Title: Androsta-1,4-diene-3,17-dione

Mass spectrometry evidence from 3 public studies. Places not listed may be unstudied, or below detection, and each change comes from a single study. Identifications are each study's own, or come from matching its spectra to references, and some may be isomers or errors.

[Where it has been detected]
feces (Homo sapiens) — 1 study
river water (microbial community) — 1 study

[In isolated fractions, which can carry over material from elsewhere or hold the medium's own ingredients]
river water, PPL-extractable dissolved organic matter (microbial community) — 1 study